Title: Ephrin type-A receptor 8 (EPHA8), Homo sapiens

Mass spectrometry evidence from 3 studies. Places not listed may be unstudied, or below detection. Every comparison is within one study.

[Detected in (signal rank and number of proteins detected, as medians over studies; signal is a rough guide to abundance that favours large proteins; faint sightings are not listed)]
- MAST109 cells — rank 2100 of 8700 (1 study)
- KCNR cells — rank 2500 of 8700 (1 study)
- Mast97 cells — rank 3100 of 8700 (1 study)
- SU.86.86 cells — rank 4700 of 7900 (1 study)

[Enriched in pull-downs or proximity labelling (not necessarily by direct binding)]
- Flag-Tet2CD pull-down vs empty vector pull-down [anti-FLAG pull-downs from human SW620 colon cancer cells]: quantified only in SW620 Tet2CD (n=3, technical repeats)